## NDUFAF2, NADH:ubiquinone oxidoreductase complex assembly factor 2 in Chlorocebus sabaeus

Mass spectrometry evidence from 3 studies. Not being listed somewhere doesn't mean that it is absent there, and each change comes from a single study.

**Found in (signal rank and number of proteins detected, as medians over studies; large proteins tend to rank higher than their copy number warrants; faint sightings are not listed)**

• COS-7 cells | #1100 of 7900 (1 study)
• Vero E6 cells (Chlorocebus sabaeus with Severe acute respiratory syndrome coronavirus 2) | #3200 of 6100 (1 study)
• Vero E6 cells | #3400 of 6100 (1 study)

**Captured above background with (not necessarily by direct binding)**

• GFP-Rac1 Q61L pull-down vs GFP alone, in anti-GFP pull-downs from transfected COS7 cells: quantified only in Rac1 Q61L (n=3)
• GFP-Rac1 P29S/Q61L pull-down vs GFP alone, in anti-GFP pull-downs from transfected COS7 cells: quantified only in Rac1 P29S/Q61L (n=3)